Macaca mulatta OLFML3, Homeodomain interacting protein kinase 1

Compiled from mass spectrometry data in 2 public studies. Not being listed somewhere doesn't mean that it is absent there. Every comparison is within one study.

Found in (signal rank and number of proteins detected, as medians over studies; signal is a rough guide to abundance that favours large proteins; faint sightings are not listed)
  cerebrospinal fluid [rank 220 of 750 (1 study)]
  uterus [rank 590 of 4800 (1 study)]
  skin of back [rank 690 of 5300 (1 study)]
  carotid artery [rank 660 of 4500 (1 study)]
  femoral vein [rank 570 of 3300 (1 study)]
  aortic arch [rank 690 of 4800 (1 study)]
  ovary [rank 680 of 4400 (1 study)]
  fallopian tube [rank 970 of 6400 (1 study)]
  facial skin [rank 830 of 3400 (1 study)]
  femoral artery [rank 850 of 3500 (1 study)]
  kidney [rank 1800 of 5900 (1 study)]
  lung [rank 2000 of 6200 (1 study)]
  cecum [rank 2500 of 6500 (1 study)]
  heart [rank 2000 of 3300 (1 study)]
  ileocecum [rank 2600 of 5300 (1 study)]
  stomach [rank 2900 of 6600 (1 study)]
  thyroid gland [rank 2500 of 5000 (1 study)]
  adrenal gland [rank 3000 of 7100 (1 study)]
  pancreas [rank 3100 of 5300 (1 study)]
  spleen [rank 3800 of 6400 (1 study)]

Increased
  elderly (23-27 years) vs juvenile (3 years), in ovary of female rhesus macaques: 2.3x (n=4)